# DCTPP1 dCTP pyrophosphatase 1 in Homo sapiens [Q9H773] (entries 1 to 260 of 781)

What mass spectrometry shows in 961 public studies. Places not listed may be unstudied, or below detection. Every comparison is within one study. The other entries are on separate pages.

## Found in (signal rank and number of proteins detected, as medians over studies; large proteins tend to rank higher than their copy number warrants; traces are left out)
- SK-N-BE(2)-C cells  #290 of 4700 (1 study)
- SU-DIPGXIII cells  #250 of 2600 (1 study)
- Flp-In 293 cells  #440 of 7700 (1 study)
- mobilized peripheral blood CD34+ cells  #470 of 8300 (1 study)
- lymphoma cell lines  #520 of 9100 (1 study)
- jejunal enteroids  #450 of 6700 (1 study)
- LP-1 cells  #510 of 8100 (1 study)
- MCF7-TR cells  #200 of 1300 (1 study)
- telencephalic organoids  #470 of 5900 (1 study)
- leukemic stem/progenitor cells  #540 of 7800 (1 study)
- HEK293 Flp-In cells  #570 of 8400 (1 study)
- OV81.2 cells  #580 of 7200 (1 study)
- HPB-ALL cells  #400 of 3200 (1 study)
- NLF cells  #430 of 3600 (1 study)
- PLB-985 cells  #560 of 5900 (1 study)
- Huh7 xenograft tumor (Homo sapiens with Mus musculus)  #490 of 4400 (1 study)
- HL-60 cells  #500 of 4600 (6 studies, 300 to 1700)
- pluripotent stem cells  #560 of 5600 (1 study)
- OPM-2 cells  #680 of 8100 (1 study)
- HCT-15 cells  #590 of 5900 (2 studies, 93 to 1100)
- colon goblet cells  #640 of 6800 (1 study)
- LN-18 cells  #370 of 2300 (1 study)
- MAST109 cells  #740 of 8700 (1 study)
- KCNR cells  #740 of 8700 (1 study)
- HEK293A cells  #530 of 4400 (1 study)
- colon cancer cells  #630 of 6100 (1 study)
- H1299 cells  #690 of 7300 (3 studies, 620 to 780)
- synovial fibroblasts  #380 of 2200 (1 study)
- patient-derived tumoroids  #670 of 6600 (1 study)
- OE33 cells  #570 of 4600 (2 studies, 560 to 570)
- Mast97 cells  #790 of 8700 (1 study)
- LUHMES cells  #580 of 4700 (2 studies, 560 to 600)
- MDA-MB-415 cells  #550 of 4000 (1 study)
- SK-BR-3 cells  #660 of 5600 (3 studies, 530 to 1000)
- 1321N1 cells  #930 of 11000 (1 study)
- H441 cells  #820 of 7700 (2 studies, 570 to 1100)
- medial ganglionic eminence  #260 of 760 (1 study)
- SD-1 cells  #700 of 5700 (1 study)
- HD-MB03 cells  #610 of 4300 (2 studies, 580 to 640)
- HEK293T cells  #660 of 4900 (47 studies, middle half 440 to 1200)
- T2 cells  #650 of 4700 (1 study)
- MCF7 and T47D cells  #820 of 7400 (1 study)
- HMy2.C1R cells  #840 of 7700 (1 study)
- HEK293T cells (Homo sapiens with Severe acute respiratory syndrome coronavirus 2)  #720 of 5200 (1 study)
- NBL-S cells  #620 of 3900 (1 study)
- HT-29 cells  #860 of 7500 (5 studies, 660 to 3600)
- A549-ACE2 cells  #730 of 5400 (2 studies, 610 to 860)
- SKM-1 cells  #780 of 6000 (1 study)
- HEK293 cells  #770 of 5900 (46 studies, middle half 610 to 1200)
- A549-ACE2 cells (Homo sapiens with Severe acute respiratory syndrome coronavirus 2)  #750 of 5400 (2 studies, 610 to 900)
- KG-1 cells  #810 of 6000 (1 study)
- BE(2)-C cells  #770 of 5400 (2 studies, 380 to 1200)
- dorsal subventricular zone  #290 of 770 (1 study)
- UT-7 cells  #810 of 5900 (1 study)
- lateral ganglionic eminence  #290 of 770 (1 study)
- Merkel cell carcinoma xenograft tumor (Homo sapiens with Mus musculus)  #1100 of 11000 (1 study)
- intestine  #540 of 2600 (1 study)
- hESC-derived organoids  #910 of 7200 (1 study)
- QBI-293 cells  #900 of 7000 (1 study)
- MCF-7 cells  #710 of 4200 (35 studies, middle half 590 to 1500)
- ME-1 cells  #840 of 5800 (1 study)
- 2-cell embryo  #870 of 6100 (1 study)
- neural stem cells  #1000 of 8400 (2 studies, 550 to 1500)
- B-ALL cells  #480 of 1800 (1 study)
- MD55A3 cells  #1000 of 7700 (1 study)
- germinal vesicle oocytes  #910 of 6000 (1 study)
- KG-1a cells  #900 of 6000 (1 study)
- OCI-AML2 cells  #850 of 5200 (2 studies, 520 to 1200)
- jejunal mucosa  #950 of 6400 (1 study)
- NCM460 cells  #440 of 1300 (1 study)
- cultured breast cell line  #1000 of 6900 (1 study)
- RCC4 cells  #950 of 6300 (1 study)
- A549-ACE2 cells (Homo sapiens with Severe acute respiratory syndrome-related coronavirus)  #900 of 5700 (1 study)
- MOLM-13 cells  #840 of 4800 (4 studies, 400 to 1700)
- U937 cells  #890 of 5400 (6 studies, 490 to 2900)
- HEL cells  #900 of 5500 (1 study)
- PANC-1 and stellate cell co-culture  #570 of 2200 (1 study)
- EGI-1 cells  #930 of 5800 (1 study)
- A375R cells  #920 of 5600 (1 study)
- SEM cells  #1100 of 8100 (1 study)
- SUP-T1 cells  #650 of 2700 (2 studies, 460 to 840)
- MFM223 and MDA-MB-231 cells  #1100 of 6900 (1 study)
- prostate tumor orthograft (Homo sapiens with Mus musculus)  #710 of 3000 (1 study)
- iPSC-derived cardiomyocyte differentiation culture  #860 of 4400 (1 study)
- RS4;11 cells  #1000 of 5800 (1 study)
- HUVEC-CS cells  #1000 of 5900 (1 study)
- neural progenitor cells  #1100 of 6500 (4 studies, 550 to 2200)
- H460 cells  #920 of 4800 (2 studies, 530 to 1300)
- RPMI-8226 cells  #930 of 4900 (3 studies, 840 to 1600)
- Expi293F cells  #780 of 3400 (1 study)
- EA.hy926 cells  #1200 of 7900 (2 studies, 1100 to 1300)
- Ramos cells  #910 of 4500 (5 studies, 580 to 1200)
- LS1034 cells  #1200 of 7900 (1 study)
- JeKo-1 cells  #1000 of 5500 (1 study)
- ACH-3P cells  #700 of 2600 (1 study)
- NCI-H292 cells  #620 of 2000 (1 study)
- CCRF-CEM cells  #830 of 3600 (1 study)
- stem cell-derived islets  #940 of 4700 (1 study)
- A549 cells (Homo sapiens with Influenza B virus)  #1000 of 5300 (1 study)
- A2780 cells  #1100 of 6100 (4 studies, 780 to 1400)
- MKL-1 cells (Homo sapiens with Merkel cell polyomavirus)  #880 of 3900 (1 study)
- HCT116 cells  #990 of 4900 (33 studies, middle half 800 to 1200)
- cerebellar cortex  #400 of 790 (1 study)
- ChiPS4 cells  #890 of 3900 (1 study)
- T-REx-293 cells  #1200 of 7100 (2 studies, 1100 to 1400)
- cerebellar white matter  #430 of 890 (1 study)
- CD4+ CAR-T cells  #1000 of 5100 (1 study)
- SW480 and SW620 cells  #880 of 3700 (1 study)
- OCI-AML5 cells  #1100 of 5900 (1 study)
- NT2 cells  #1100 of 6100 (2 studies, 620 to 1700)
- SET-2 cells  #1100 of 5900 (1 study)
- colorectal adenoma  #1100 of 5200 (2 studies, 800 to 1400)
- SW48 cells  #880 of 3400 (1 study)
- Caki-2 cells  #690 of 2100 (2 studies, 510 to 870)
- DLD-1 cells  #990 of 4200 (8 studies, middle half 870 to 1200)
- PL-21 cells  #1200 of 5700 (1 study)
- subplate  #440 of 830 (1 study)
- transplanted colon organoids  #1000 of 4700 (1 study)
- SK-MEL-2 cells  #1200 of 6600 (1 study)
- pancreatic cancer cells  #1300 of 7000 (2 studies, 1000 to 1500)
- T47D cells  #1100 of 4800 (7 studies, 530 to 2600)
- P12-ICHIKAWA cells  #900 of 3300 (1 study)
- A1847 cells  #1000 of 4400 (1 study)
- MV4-11 cells  #1200 of 6300 (6 studies, 1100 to 2600)
- 22Rv1 cells  #1100 of 5100 (9 studies, middle half 710 to 1300)
- PSN1 cells  #1500 of 8900 (1 study)
- HCC1937 cells  #1000 of 4100 (1 study)
- striatum  #460 of 840 (1 study)
- C1R cells  #750 of 2200 (1 study)
- teratoma  #930 of 3400 (1 study)
- Burkitt lymphoma tumor  #1100 of 4900 (1 study)
- H9 embryonic stem cells  #1100 of 4600 (1 study)
- SK-MEL-28 cells  #1700 of 11000 (1 study)
- MOLT-4 cells  #1200 of 5600 (2 studies, 1000 to 1400)
- SIG-M5 cells  #1200 of 5800 (1 study)
- left ventricle myocardium  #860 of 2800 (1 study)
- SK-N-BE(2) cells  #1300 of 6600 (2 studies, 1300 to 1400)
- HAP1 cells  #1400 of 7000 (11 studies, middle half 810 to 1900)
- HMEC-1 cells  #950 of 3300 (1 study)
- SW480 cells  #1300 of 6500 (9 studies, middle half 1000 to 2400)
- EOL-1 cells  #1300 of 5900 (1 study)
- CD8+ CAR-T cells  #1300 of 6400 (1 study)
- SW1463 cells  #1500 of 8600 (1 study)
- MCF10A cells  #1300 of 6000 (8 studies, middle half 1100 to 1800)
- MEG-01 cells  #1400 of 7300 (2 studies, 770 to 2100)
- A431/CCKBR cells  #990 of 3500 (1 study)
- HGEK-16 gingival keratinocytes (Homo sapiens with Aggregatibacter aphrophilus with Aggregatibacter actinomycetemcomitans)  #960 of 3300 (1 study)
- A549 cells (Homo sapiens with Influenza A virus)  #1400 of 7100 (4 studies, 1100 to 1700)
- MM6 cells  #1300 of 5900 (1 study)
- JSQ-3 cells  #970 of 3300 (1 study)
- K562 cells  #1300 of 5900 (21 studies, middle half 700 to 2700)
- prostate cancer cells  #1600 of 8400 (2 studies, 470 to 2700)
- HEK293T cells (Homo sapiens with Human immunodeficiency virus 1)  #510 of 880 (1 study)
- MIA PaCa-2 cells  #1200 of 5100 (13 studies, middle half 1000 to 2000)
- colorectal cancer organoids  #1400 of 6200 (3 studies, 930 to 1700)
- oocytes  #750 of 1900 (1 study)
- SK-N-BE(2) cells (Homo sapiens with Human alphaherpesvirus 3)  #1300 of 5600 (1 study)
- NCI-H23 cells  #1300 of 5400 (2 studies, 800 to 1800)
- PEER cells  #1000 of 3400 (1 study)
- ML-2 cells  #1300 of 5800 (1 study)
- SH-SY5Y cells  #1500 of 7300 (14 studies, middle half 1100 to 1800)
- naive pluripotent stem cells  #1200 of 4300 (1 study)
- HSB-2 cells  #1000 of 3300 (1 study)
- peripheral blood leukocytes  #1100 of 4100 (1 study)
- ALL-SIL cells  #1000 of 3300 (1 study)
- NB4 cells  #1300 of 4900 (2 studies, 1000 to 1500)
- MelJuSo cells  #1300 of 5000 (2 studies, 760 to 1800)
- IGROV1 cells  #1300 of 5200 (1 study)
- NT2-D1 cells  #1200 of 4800 (1 study)
- iPSC-derived myoblasts  #1400 of 5700 (1 study)
- SUM159PT cells  #1400 of 5600 (5 studies, 340 to 2800)
- HGEK-16 gingival keratinocytes (Homo sapiens with Aggregatibacter aphrophilus)  #1100 of 3300 (1 study)
- trophoblast stem cells  #1300 of 5200 (2 studies, 1100 to 1600)
- HGEK-16 gingival keratinocytes  #1000 of 3100 (1 study)
- pancreatic duct-like organoids  #1300 of 5200 (2 studies)
- NB1 cells  #1700 of 8300 (2 studies, 780 to 2600)
- ACHN cells  #1100 of 3400 (1 study)
- LNCaP cells  #1400 of 6000 (7 studies, 630 to 2600)
- HaCaT cells  #1100 of 3200 (8 studies, middle half 780 to 1800)
- LOUCY cells  #1100 of 3600 (1 study)
- epithelial cells  #1000 of 2900 (1 study)
- prostate tumor xenograft  #730 of 1500 (1 study)
- DU145 cells  #1500 of 6200 (2 studies, 1100 to 1900)
- Mono-Mac-6 cells  #1500 of 6000 (1 study)
- HepG2 cells  #1500 of 6000 (20 studies, middle half 1100 to 1800)
- MOLT-16 cells  #1100 of 3400 (1 study)
- cultured cancer cells  #1800 of 8300 (1 study)
- TEX cells  #1600 of 6800 (1 study)
- enteroids  #1600 of 6300 (1 study)
- colorectal tumor  #1200 of 4000 (5 studies, 1000 to 1700)
- frontal lobe  #1100 of 3000 (1 study)
- BeWo b30 cells  #1200 of 4000 (1 study)
- Panc-1 cells  #1500 of 5600 (8 studies, middle half 1100 to 2100)
- HBEC3-KT cells  #1300 of 4600 (1 study)
- BEAS-2B cells  #1400 of 5200 (2 studies, 1200 to 1600)
- Caki-1 cells  #1200 of 3400 (1 study)
- WM-266-4 cells  #990 of 2500 (1 study)
- high-grade glioma  #960 of 2300 (1 study)
- cholangiocytes  #1700 of 7500 (1 study)
- medulloblastoma  #1800 of 7700 (2 studies, 1400 to 2200)
- jejunal enterocytes  #1600 of 6200 (1 study)
- MM.1S cells  #1500 of 5600 (8 studies, middle half 1300 to 1800)
- SCaBER cells  #1500 of 5400 (1 study)
- KARPAS-45 cells  #1200 of 3400 (1 study)
- SNU-C5 cells (Homo sapiens with Escherichia coli)  #1900 of 9100 (1 study)
- A549-hACE2 cells (Homo sapiens with Severe acute respiratory syndrome coronavirus 2)  #1700 of 6700 (1 study)
- SQ20B cells  #1200 of 3200 (1 study)
- cerebral organoids  #1500 of 5700 (8 studies, middle half 1400 to 2000)
- PC-3 cells  #1700 of 6600 (8 studies, middle half 1300 to 1900)
- PEO1 cells  #1600 of 6300 (1 study)
- A549 cells  #1600 of 6300 (27 studies, middle half 910 to 2200)
- EBC-1 cells  #1400 of 5000 (2 studies, 1300 to 1600)
- pancreatic cancer cell lines  #1200 of 3500 (1 study)
- colon mucosa  #1300 of 3700 (4 studies, 1200 to 1500)
- umbilical vein endothelial cells  #1500 of 5400 (5 studies, 1200 to 2800)
- CD8+ T cells  #960 of 2100 (2 studies, 910 to 1000)
- RPTEC/TERT1 cells  #1200 of 3300 (2 studies, 1000 to 1400)
- colon organoids  #1200 of 3300 (3 studies, 660 to 1800)
- breast tumor  #1400 of 4600 (5 studies, 1200 to 2100)
- pelvis bone marrow  #1600 of 5500 (1 study)
- N/TERT keratinocytes  #1400 of 4700 (1 study)
- A549 cells (Homo sapiens with Simian adenovirus Y25 with Severe acute respiratory syndrome coronavirus 2)  #1700 of 6400 (1 study)
- U251 cells  #1700 of 6600 (2 studies, 1400 to 2100)
- PL45 cells  #1100 of 2500 (1 study)
- H1975 cells  #1200 of 3000 (1 study)
- iPSC-derived neuronal cells  #1900 of 7600 (1 study)
- RKO cells  #1700 of 6500 (6 studies, 1200 to 2900)
- A431 cells  #1700 of 6200 (4 studies, 560 to 2500)
- SNU-C5 cells  #1900 of 8000 (1 study)
- bone marrow  #1300 of 3800 (2 studies, 1100 to 1500)
- brain endothelial cells  #2000 of 8500 (1 study)
- aortic endothelial cells  #2000 of 8600 (1 study)
- HMC3 cells  #1900 of 8100 (2 studies, 1700 to 2200)
- PeTa cells  #1300 of 3700 (1 study)
- endothelial colony forming cells  #2000 of 8300 (1 study)
- T24 cells  #1700 of 5700 (3 studies, 940 to 2300)
- iPSC-derived midbrain progenitor cells  #1800 of 6700 (1 study)
- WPMY-1 cells  #1200 of 3100 (1 study)
- ABC-1 cells  #1300 of 3300 (1 study)
- MUTZ-3 cells  #1400 of 4200 (1 study)
- stratum corneum  #1300 of 3500 (1 study)
- kidney organoids  #1300 of 3500 (1 study)
- double-positive cells  #1700 of 5800 (1 study)
- iPSC-derived midbrain dopaminergic neurons  #1800 of 6800 (2 studies, 1600 to 2100)
- NCI-H2030 cells  #1700 of 5600 (2 studies, 1400 to 1900)
- A549-hACE2 cells  #1800 of 6700 (1 study)
- choroid plexus organoids  #1800 of 6300 (1 study)
- OVCAR-8 cells  #1800 of 6300 (2 studies, 1300 to 2200)
- induced pluripotent stem cells  #1900 of 7000 (16 studies, middle half 1500 to 2200)
- pluripotent stem cell-derived neurons  #1400 of 4100 (1 study)
- lung endothelial cells  #2100 of 8500 (1 study)
- A-498 cells  #1700 of 5300 (2 studies, 1000 to 2300)
- ovarian tumor  #1900 of 7300 (3 studies, 1200 to 2400)
- Jurkat cells  #1800 of 6300 (16 studies, middle half 1400 to 2500)
- MDA-MB-436 cells  #920 of 1600 (1 study)
- CD34+ hematopoietic stem/progenitor cells  #1900 of 7000 (1 study)
- T cells  #1300 of 3300 (4 studies, 1100 to 2600)
- CD34+ bone marrow cells  #1500 of 4100 (1 study)
- liver metastasis  #1900 of 7000 (1 study)
- NCI-H1975 cells  #2100 of 7900 (1 study)